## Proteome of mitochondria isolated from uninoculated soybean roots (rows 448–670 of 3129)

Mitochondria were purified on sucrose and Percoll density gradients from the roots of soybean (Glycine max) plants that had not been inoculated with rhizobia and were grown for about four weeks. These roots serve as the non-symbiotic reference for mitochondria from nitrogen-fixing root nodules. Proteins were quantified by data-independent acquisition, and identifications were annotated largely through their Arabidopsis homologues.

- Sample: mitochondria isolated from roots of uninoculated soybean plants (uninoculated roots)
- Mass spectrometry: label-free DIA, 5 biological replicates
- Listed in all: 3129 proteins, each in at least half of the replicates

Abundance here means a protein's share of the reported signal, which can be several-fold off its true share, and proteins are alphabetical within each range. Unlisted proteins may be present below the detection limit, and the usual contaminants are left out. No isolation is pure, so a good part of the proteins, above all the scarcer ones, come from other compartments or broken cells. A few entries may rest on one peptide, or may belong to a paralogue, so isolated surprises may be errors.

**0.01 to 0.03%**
Peroxisomal OPC-8:0-CoA ligase 1 (4CLL5) from Arabidopsis thaliana: usual location: peroxisome; ADP,ATP carrier protein 1, chloroplastic (AATP1) from Arabidopsis thaliana: usual location: plastid and chloroplast; Protein ABC transporter 1, mitochondrial (ABC1) from Arabidopsis thaliana: usual location: mitochondrion; ABC transporter C family member 2 (ABCC2) from Arabidopsis thaliana: usual location: vacuole; Actin-101 (AC101) from Solanum tuberosum: usual location: cytoplasm and cytoskeleton; Peroxisomal acyl-coenzyme A oxidase 1 (ACX1) from Arabidopsis thaliana: usual location: peroxisome; Acyl-coenzyme A oxidase 3, peroxisomal (ACX3) from Arabidopsis thaliana: usual location: peroxisome; Actin-depolymerizing factor 2 (ADF2) from Petunia hybrida; Aspartyl protease AED3 (AED3) from Arabidopsis thaliana: usual location: secreted and extracellular space; Non-classical arabinogalactan protein 31 (AGP31) from Arabidopsis thaliana: usual location: secreted and cell wall; ATPase 10, plasma membrane-type (AHA10) from Arabidopsis thaliana: usual location: membrane; Aminoaldehyde dehydrogenase ALDH10A8, chloroplastic (ALDH10A8) from Arabidopsis thaliana: usual location: cytoplasm and plastid; Delta-1-pyrroline-5-carboxylate dehydrogenase 12A1, mitochondrial (ALDH12A1) from Arabidopsis thaliana: usual location: mitochondrion; Aspartate aminotransferase, mitochondrial (ASP1) from Arabidopsis thaliana: usual location: mitochondrion; Probable LRR receptor-like serine/threonine-protein kinase At1g06840 (At1g06840) from Arabidopsis thaliana: usual location: membrane; Translation initiation factor IF-2, chloroplastic (At1g17220) from Arabidopsis thaliana: usual location: plastid and chloroplast; Probable protein phosphatase 2C 9 (At1g22280) from Arabidopsis thaliana: usual location: nucleus; Nascent polypeptide-associated complex subunit beta (At1g73230) from Arabidopsis thaliana; DNA repair protein recA homolog 3, mitochondrial (At2g19490) from Arabidopsis thaliana: usual location: mitochondrion; Translocon-associated protein subunit alpha (At2g21160) from Arabidopsis thaliana: usual location: endoplasmic reticulum; Probable sarcosine oxidase (At2g24580) from Arabidopsis thaliana; Probable transcriptional regulatory protein At2g25830 (At2g25830) from Arabidopsis thaliana; Signal peptidase complex subunit 2 (At2g39960) from Arabidopsis thaliana: usual location: endoplasmic reticulum; Putative ABC1 protein At2g40090 (At2g40090) from Arabidopsis thaliana; Nascent polypeptide-associated complex subunit alpha-like protein 1 (At3g12390) from Arabidopsis thaliana.
Proline--tRNA ligase, cytoplasmic (At3g62120) from Arabidopsis thaliana: usual location: cytoplasm and cytosol; 3-hydroxyisobutyryl-CoA hydrolase-like protein 3, mitochondrial (At4g13360) from Arabidopsis thaliana: usual location: mitochondrion; Pentatricopeptide repeat-containing protein At4g38150 (At4g38150) from Arabidopsis thaliana; Iron-sulfur assembly protein IscA-like 2, mitochondrial (At5g03905) from Arabidopsis thaliana: usual location: mitochondrion; Aspartyl protease family protein At5g10770 (At5g10770) from Arabidopsis thaliana: usual location: cell membrane; Isocitrate dehydrogenase [NADP], chloroplastic/mitochondrial (At5g14590) from Arabidopsis thaliana: usual location: plastid and chloroplast; Late embryogenesis abundant protein At5g17165 (At5g17165) from Arabidopsis thaliana; Signal peptidase complex subunit 3B (At5g27430) from Arabidopsis thaliana: usual location: endoplasmic reticulum; Probable histone H2A.5 (At5g27670) from Arabidopsis thaliana: usual location: nucleus and chromosome; Cytochrome b561 and DOMON domain-containing protein At5g47530 (At5g47530) from Arabidopsis thaliana: usual location: membrane; Zinc protease PQQL-like (At5g56730) from Arabidopsis thaliana; Copper transport protein ATX1 (ATX1) from Arabidopsis thaliana: usual location: cytoplasm and cytosol; Amino acid transporter AVT6A (AVT6A) from Arabidopsis thaliana: usual location: membrane; BAG family molecular chaperone regulator 7 (BAG7) from Arabidopsis thaliana: usual location: endoplasmic reticulum; 2-Cys peroxiredoxin BAS1, chloroplastic (BAS1) from Arabidopsis thaliana: usual location: plastid and chloroplast; Biotin carboxyl carrier protein of acetyl-CoA carboxylase 2, chloroplastic (BCCP2) from Arabidopsis thaliana: usual location: plastid and chloroplast; Acetyl-coenzyme A carboxylase carboxyl transferase subunit alpha, chloroplastic (CAC3) from Arabidopsis thaliana: usual location: plastid and chloroplast; Catalase-3 (CAT3) from Glycine max: usual location: peroxisome and glyoxysome; Cinnamoyl-CoA reductase 1 (CCR1) from Arabidopsis thaliana; CLP protease regulatory subunit CLPX1, mitochondrial (CLPX1) from Arabidopsis thaliana: usual location: mitochondrion; Ubiquinone biosynthesis O-methyltransferase, mitochondrial (COQ3) from Arabidopsis thaliana: usual location: mitochondrion; 20 kDa chaperonin, chloroplastic (CPN20) from Arabidopsis thaliana: usual location: plastid and chloroplast; Isoflavone 7-O-methyltransferase (D7OMT) from Glycyrrhiza echinata; Dirigent protein 21 (DIR21) from Arabidopsis thaliana: usual location: secreted; Dynamin-2B (DRP2B) from Arabidopsis thaliana: usual location: cytoplasm and cytoskeleton.
Dynamin-related protein 3A (DRP3A) from Arabidopsis thaliana: usual location: mitochondrion and peroxisome; Calcium-transporting ATPase 4, endoplasmic reticulum-type (ECA4) from Arabidopsis thaliana: usual location: membrane; Eukaryotic translation initiation factor isoform 4G-1 (EIF(ISO)4G1) from Arabidopsis thaliana; Chorismate synthase, chloroplastic (EMB1144) from Arabidopsis thaliana: usual location: plastid and chloroplast; GTP-binding protein At2g22870 (EMB2001) from Arabidopsis thaliana; 2-methylene-furan-3-one reductase (EO) from Fragaria ananassa; Electron transfer flavoprotein-ubiquinone oxidoreductase, mitochondrial (ETFQO) from Arabidopsis thaliana: usual location: mitochondrion; Ricin B-like lectin EULS3 (EULS3) from Arabidopsis thaliana: usual location: nucleus and cytoplasm; Zinc finger protein GAI-ASSOCIATED FACTOR 1 (GAF1) from Arabidopsis thaliana: usual location: nucleus; 14-3-3-like protein D (GF14D) from Glycine max; Monothiol glutaredoxin-S15, mitochondrial (GRXS15) from Arabidopsis thaliana: usual location: mitochondrion; Glutathione S-transferase T1 (GSTT1) from Arabidopsis thaliana: usual location: nucleus and peroxisome; Tropinone reductase-like 3 (H9BFQ2) from Erythroxylum coca; Protein SCO1 homolog 2, mitochondrial (HCC2) from Arabidopsis thaliana: usual location: mitochondrion; Hypersensitive-induced response protein 1 (HIR1) from Arabidopsis thaliana: usual location: cell membrane; Heat shock cognate protein 80 (HSC80) from Solanum lycopersicum: usual location: cytoplasm; Hexokinase-3 (HXK3) from Arabidopsis thaliana: usual location: mitochondrion; Probable acyl-CoA dehydrogenase IBR3 (IBR3) from Arabidopsis thaliana: usual location: peroxisome; Isoflavone reductase (IFR) from Medicago sativa; 3-oxoacyl-[acyl-carrier-protein] synthase I, chloroplastic (KAS1) from Arabidopsis thaliana: usual location: plastid and chloroplast; Very-long-chain 3-oxoacyl-CoA reductase 1 (KCR1) from Arabidopsis thaliana: usual location: endoplasmic reticulum; LOB domain-containing protein 36 (LBD36) from Arabidopsis thaliana; Lipoyl synthase 2, mitochondrial (LIP1-2) from Pisum sativum: usual location: mitochondrion; 1-acyl-sn-glycerol-3-phosphate acyltransferase 2 (LPAT2) from Arabidopsis thaliana: usual location: endoplasmic reticulum; Probable lipid-A-disaccharide synthase, mitochondrial (LPXB) from Arabidopsis thaliana: usual location: mitochondrion.
Dihydrolipoyllysine-residue acetyltransferase component 4 of pyruvate dehydrogenase complex, chloroplastic (LTA2) from Arabidopsis thaliana: usual location: plastid and chloroplast; Malate dehydrogenase (MD1) from Nicotiana tabacum: usual location: cytoplasm; NADPH:adrenodoxin oxidoreductase, mitochondrial (MFDR) from Arabidopsis thaliana: usual location: mitochondrion; Mechanosensitive ion channel protein 1, mitochondrial (MSL1) from Arabidopsis thaliana: usual location: mitochondrion; Metal tolerance protein C4 (MTPC4) from Arabidopsis thaliana: usual location: vacuole; Nodulin-13 (N13) from Medicago truncatula; Protein NUCLEAR FUSION DEFECTIVE 4 (NFD4) from Arabidopsis thaliana: usual location: membrane; V-type proton ATPase 16 kDa proteolipid subunit (O22552) from Vigna radiata: usual location: vacuole; Cysteine synthase, chloroplastic/chromoplastic (O81155) from Solanum tuberosum: usual location: plastid and chloroplast; Mitochondrial intermediate peptidase, mitochondrial (OCT1) from Arabidopsis thaliana: usual location: mitochondrion; 12-oxophytodienoate reductase 3 (OPR3) from Solanum lycopersicum: usual location: peroxisome; Protein transport protein Sec61 subunit gamma (Os02g0178400) from Oryza sativa: usual location: endoplasmic reticulum; Protein OSB2, chloroplastic (OSB2) from Arabidopsis thaliana: usual location: plastid and chloroplast; Obg-like ATPase 1 (OsI_28170) from Oryza sativa: usual location: cytoplasm and cell membrane; Dolichyl-diphosphooligosaccharide--protein glycosyltransferase subunit 1A (OST1A) from Arabidopsis thaliana: usual location: endoplasmic reticulum; Dolichyl-diphosphooligosaccharide--protein glycosyltransferase 48 kDa subunit (OST48) from Arabidopsis thaliana: usual location: endoplasmic reticulum; Lysine--tRNA ligase, chloroplastic/mitochondrial (OVA5) from Arabidopsis thaliana: usual location: plastid and chloroplast; Probable aquaporin TIP-type RB7-5A (P21653) from Nicotiana tabacum: usual location: vacuole; Eukaryotic translation initiation factor 5A-1 (P26564) from Medicago sativa; Probable protein disulfide-isomerase A6 (P38661) from Medicago sativa: usual location: endoplasmic reticulum; Polyphenol oxidase, chloroplastic (P43309) from Malus domestica: usual location: plastid and chloroplast; Cytochrome b-c1 complex subunit 6 (P48504) from Solanum tuberosum: usual location: mitochondrion; Large ribosomal subunit protein uL10 (P50346) from Glycine max; ATP synthase small subunit 6, mitochondrial (P80497) from Solanum tuberosum: usual location: mitochondrion; [Pyruvate dehydrogenase (acetyl-transferring)] kinase, mitochondrial (PDK) from Arabidopsis thaliana: usual location: mitochondrion.
Peroxidase 12 (PER12) from Arabidopsis thaliana: usual location: secreted and vacuole; Peroxidase 16 (PER16) from Arabidopsis thaliana: usual location: secreted; Peroxisomal membrane protein 11C (PEX11C) from Arabidopsis thaliana: usual location: peroxisome; 6-phosphogluconate dehydrogenase, decarboxylating 3, chloroplastic (PGD3) from Arabidopsis thaliana: usual location: plastid and chloroplast; D-3-phosphoglycerate dehydrogenase 1, chloroplastic (PGDH1) from Arabidopsis thaliana: usual location: plastid and chloroplast; Universal stress protein PHOS32 (PHOS32) from Arabidopsis thaliana: usual location: plastid and chloroplast; Aquaporin PIP2-2 (PIP2-2) from Arabidopsis thaliana: usual location: cell membrane; Phosphoinositide phospholipase C 2 (PLC2) from Arabidopsis thaliana: usual location: cell membrane; Peroxisomal membrane protein PMP22 (PMP22) from Arabidopsis thaliana: usual location: peroxisome; Peroxidase 15 (pod) from Ipomoea batatas: usual location: secreted; Phosphoenolpyruvate carboxylase (PPC1) from Glycine max: usual location: cytoplasm; Pathogenesis-related protein PR-1 (PR-1) from Medicago truncatula; Stress-induced protein SAM22 (PR-10) from Glycine max; Transcription factor PRE6 (PRE6) from Arabidopsis thaliana: usual location: cytoplasm and nucleus; Mitochondrial uncoupling protein 5 (PUMP5) from Arabidopsis thaliana: usual location: mitochondrion; Formyltetrahydrofolate deformylase 2, mitochondrial (PURU2) from Arabidopsis thaliana: usual location: mitochondrion; Vesicle-associated protein 1-2 (PVA12) from Arabidopsis thaliana: usual location: endoplasmic reticulum; Probable peroxygenase 4 (PXG4) from Arabidopsis thaliana: usual location: lipid droplet; HMG-Y-related protein A (Q00423) from Glycine max: usual location: nucleus; Small ribosomal subunit protein RACK1 (Q39836) from Glycine max; Isocitrate dehydrogenase [NADP], chloroplastic (Q40345) from Medicago sativa: usual location: plastid and chloroplast; Ferredoxin--NADP reductase, root isozyme, chloroplastic (Q41014) from Pisum sativum: usual location: plastid and chloroplast; Phosphoglycerate kinase, chloroplastic (Q42961) from Nicotiana tabacum: usual location: plastid and chloroplast; (+)-pulegone reductase (Q6WAU0) from Mentha piperita: usual location: cytoplasm; Small ribosomal subunit protein eS1 (Q8GTE3) from Cicer arietinum: usual location: cytoplasm.
Ferritin, chloroplastic (Q94FY2) from Malus baccata: usual location: plastid and chloroplast; Ras-related protein RABB1c (RABB1C) from Arabidopsis thaliana: usual location: cell membrane; Ras-related protein RABF1 (RABF1) from Arabidopsis thaliana: usual location: early endosome membrane and endosome membrane; Ras-related protein RABH1e (RABH1E) from Arabidopsis thaliana: usual location: Golgi; Glycine-rich RNA-binding protein 7 (RBG7) from Arabidopsis thaliana: usual location: cytoplasm and nucleus; RGG repeats nuclear RNA binding protein A (RGGA) from Arabidopsis thaliana: usual location: cytoplasm and perinuclear region; DEAD-box ATP-dependent RNA helicase 26 (RH26) from Arabidopsis thaliana; DEAD-box ATP-dependent RNA helicase 37 (RH37) from Arabidopsis thaliana; Large ribosomal subunit protein uL16 (RPL10) from Vitis riparia; Large ribosomal subunit protein uL11c (rpl11) from Guillardia theta: usual location: plastid and chloroplast; Large ribosomal subunit protein bL12c (rpl12) from Trieres chinensis: usual location: plastid and chloroplast; Large ribosomal subunit protein bL12c (RPL12) from Spinacia oleracea: usual location: plastid and chloroplast; Large ribosomal subunit protein bL12c (RPL12-2) from Oryza sativa: usual location: plastid and chloroplast; Large ribosomal subunit protein bL12cx (RPL12C) from Arabidopsis thaliana: usual location: plastid and chloroplast; Large ribosomal subunit protein uL18c (RPL18) from Oryza sativa: usual location: plastid and chloroplast; Large ribosomal subunit protein eL20 (RPL18A) from Castanea sativa; Large ribosomal subunit protein eL19x (RPL19A) from Arabidopsis thaliana; Large ribosomal subunit protein bL27c (RPL27) from Nicotiana tabacum: usual location: plastid and chloroplast; Large ribosomal subunit protein uL15x (RPL27AC) from Arabidopsis thaliana; Large ribosomal subunit protein eL31 (RPL31) from Nicotiana glutinosa; Large ribosomal subunit protein eL33w (RPL35AA) from Arabidopsis thaliana; Large ribosomal subunit protein uL4c (rpl4) from Porphyra purpurea: usual location: plastid and chloroplast; Large ribosomal subunit protein uL30w (RPL7D) from Arabidopsis thaliana; Small ribosomal subunit protein uS8z/uS8w (RPS15AA) from Arabidopsis thaliana: usual location: cytoplasm; Small ribosomal subunit protein uS17c (rps17) from Trieres chinensis: usual location: plastid and chloroplast.
Small ribosomal subunit protein eS24z (RPS24A) from Arabidopsis thaliana; Small ribosomal subunit protein eS7 (RPS7) from Brassica oleracea; Small ribosomal subunit protein uS13m (RSP13) from Glycine max: usual location: mitochondrion; Reticulon-like protein B2 (RTNLB2) from Arabidopsis thaliana: usual location: endoplasmic reticulum; SAC3 family protein C (SAC3C) from Arabidopsis thaliana; Adenosylhomocysteinase (SAHH) from Nicotiana sylvestris; Protein SIEVE ELEMENT OCCLUSION B (SEOB) from Arabidopsis thaliana; Serine hydroxymethyltransferase 3, chloroplastic (SHM3) from Arabidopsis thaliana: usual location: plastid and chloroplast; Serine hydroxymethyltransferase 4 (SHM4) from Arabidopsis thaliana: usual location: cytoplasm; Shewanella-like protein phosphatase 2 (SLP2) from Arabidopsis thaliana: usual location: cytoplasm and cytosol; Signal peptide peptidase (SPP) from Arabidopsis thaliana: usual location: endoplasmic reticulum; Surfeit locus protein 1 (SURF1) from Arabidopsis thaliana: usual location: mitochondrion; Putative elongation factor TypA-like SVR3, chloroplastic (SVR3) from Arabidopsis thaliana: usual location: plastid and chloroplast; Threonine--tRNA ligase, mitochondrial 1 (THRRS) from Arabidopsis thaliana: usual location: mitochondrion and cytoplasm; Mitochondrial import inner membrane translocase subunit TIM14-3 (TIM14-3) from Arabidopsis thaliana: usual location: mitochondrion; Mitochondrial import inner membrane translocase subunit TIM23-2 (TIM23-2) from Arabidopsis thaliana: usual location: mitochondrion; Transmembrane 9 superfamily member 3 (TMN3) from Arabidopsis thaliana: usual location: endosome membrane and Golgi; Transmembrane 9 superfamily member 7 (TMN7) from Arabidopsis thaliana: usual location: endosome membrane and Golgi; TOM1-like protein 3 (TOL3) from Arabidopsis thaliana: usual location: membrane; Tubulin beta chain (TUBB) from Cicer arietinum: usual location: cytoplasm and cytoskeleton; Stress-response A/B barrel domain-containing protein UP3 (UP3) from Arabidopsis thaliana: usual location: peroxisome; Probable UDP-arabinopyranose mutase 1 (UPTG) from Pisum sativum: usual location: secreted and cell wall; Ultraviolet-B receptor UVR8 (UVR8) from Arabidopsis thaliana: usual location: nucleus and cytoplasm; B3 domain-containing transcription repressor VAL1 (VAL1) from Arabidopsis thaliana: usual location: nucleus; V-type proton ATPase subunit a3 (VHA-a3) from Arabidopsis thaliana: usual location: vacuole.
Putative ATP synthase protein YMF19 (YMF19) from Helianthus annuus: usual location: mitochondrion.

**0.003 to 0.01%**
4-coumarate--CoA ligase-like 9 (4CLL9) from Arabidopsis thaliana: usual location: peroxisome; Calcium-transporting ATPase 4, plasma membrane-type (ACA4) from Arabidopsis thaliana: usual location: vacuole; Actin-7 (ACT7) from Arabidopsis thaliana: usual location: cytoplasm and cytoskeleton; ADP-ribosylation factor-like protein 8b (ARL8B) from Arabidopsis thaliana: usual location: late endosome membrane and lysosome; Germin-like protein subfamily 1 member 7 (At3g05950) from Arabidopsis thaliana: usual location: secreted and extracellular space; Uncharacterized GPI-anchored protein At3g06035 (At3g06035) from Arabidopsis thaliana: usual location: cell membrane; Coatomer subunit beta-1 (At4g31480) from Arabidopsis thaliana: usual location: cytoplasm and Golgi; L-ascorbate oxidase homolog (Bp10) from Brassica napus: usual location: secreted; Clathrin heavy chain 2 (CHC2) from Arabidopsis thaliana: usual location: cytoplasmic vesicle membrane and membrane; Geraniol 8-hydroxylase (CYP76B6) from Catharanthus roseus: usual location: endoplasmic reticulum; Dirigent protein 11 (DIR11) from Arabidopsis thaliana: usual location: secreted and extracellular space; Mitochondrial fission protein ELM1 (ELM1) from Arabidopsis thaliana: usual location: mitochondrion; Fructose-bisphosphate aldolase 6, cytosolic (FBA6) from Arabidopsis thaliana: usual location: cytoplasm and cytosol; Glyceraldehyde-3-phosphate dehydrogenase B, chloroplastic (GAPB) from Pisum sativum: usual location: plastid and chloroplast; Glycine-rich RNA-binding protein 2 (GRP2) from Sorghum bicolor; 2-isopropylmalate synthase 2, chloroplastic (IPMS2) from Arabidopsis thaliana: usual location: plastid and chloroplast; Lysine histidine transporter 1 (LHT1) from Arabidopsis thaliana: usual location: cell membrane; Transcription termination factor MTERF2, chloroplastic (MTERF2) from Arabidopsis thaliana: usual location: plastid and chloroplast; Mitochondrial outer membrane import complex protein METAXIN (MTX1) from Arabidopsis thaliana: usual location: mitochondrion; Small ribosomal subunit protein uS11m (NFD3) from Arabidopsis thaliana: usual location: mitochondrion; Aspartic proteinase oryzasin-1 (Os05g0567100) from Oryza sativa: usual location: vacuole; Ferritin-1, chloroplastic (P19976) from Glycine max: usual location: plastid and chloroplast; Glucan endo-1,3-beta-glucosidase, basic isoform (P23535) from Phaseolus vulgaris: usual location: vacuole; NADP-dependent malic enzyme (P51615) from Vitis vinifera: usual location: cytoplasm; Plastid-lipid-associated protein 6, chloroplastic (PAP6) from Arabidopsis thaliana: usual location: plastid and chloroplast; Bifunctional aspartate aminotransferase and glutamate/aspartate-prephenate aminotransferase (PAT) from Arabidopsis thaliana: usual location: plastid and chloroplast; Patellin-3 (PATL3) from Arabidopsis thaliana: usual location: membrane and cytoplasm.
Protein disulfide isomerase-like 2-3 (PDIL2-3) from Oryza sativa: usual location: endoplasmic reticulum; Peroxidase 47 (PER47) from Arabidopsis thaliana: usual location: secreted; Cytochrome b559 subunit alpha (psbE) from Lotus japonicus: usual location: plastid and chloroplast; Dynamin-related protein 12A (Q39821) from Glycine max: usual location: cytoplasm and cytoskeleton; Ferritin-4, chloroplastic (Q948P5) from Glycine max: usual location: plastid and chloroplast; Ferritin-2, chloroplastic (Q94IC4) from Glycine max: usual location: plastid and chloroplast; Large ribosomal subunit protein eL13z (RPL13B) from Arabidopsis thaliana: usual location: cytoplasm; Large ribosomal subunit protein eL8z (RPL7AA) from Arabidopsis thaliana; Small ribosomal subunit biogenesis GTPase RsgA 1, mitochondrial (rsgA) from Arabidopsis thaliana: usual location: mitochondrion; Serine carboxypeptidase-like 48 (SCPL48) from Arabidopsis thaliana: usual location: secreted; Serine protease SPPA, chloroplastic (SPPA) from Arabidopsis thaliana: usual location: plastid and chloroplast; Protein STRICTOSIDINE SYNTHASE-LIKE 3 (SSL3) from Arabidopsis thaliana: usual location: vacuole; Dolichyl-diphosphooligosaccharide--protein glycosyltransferase subunit STT3B (STT3B) from Arabidopsis thaliana: usual location: endoplasmic reticulum; Serine/threonine-protein kinase STY17 (STY17) from Arabidopsis thaliana: usual location: cytoplasm and cytosol; Protein TIC 40, chloroplastic (TIC40) from Pisum sativum: usual location: plastid and chloroplast; Transmembrane 9 superfamily member 1 (TMN1) from Arabidopsis thaliana: usual location: endosome membrane and Golgi; DNA topoisomerase 3-alpha (TOP3A) from Oryza sativa; Splicing factor U2af small subunit B (U2AF35B) from Arabidopsis thaliana: usual location: nucleus; V-type proton ATPase subunit D (VHA-D) from Arabidopsis thaliana: usual location: vacuole; Wax ester synthase/diacylglycerol acyltransferase 1 (WSD1) from Arabidopsis thaliana: usual location: cell membrane and endoplasmic reticulum.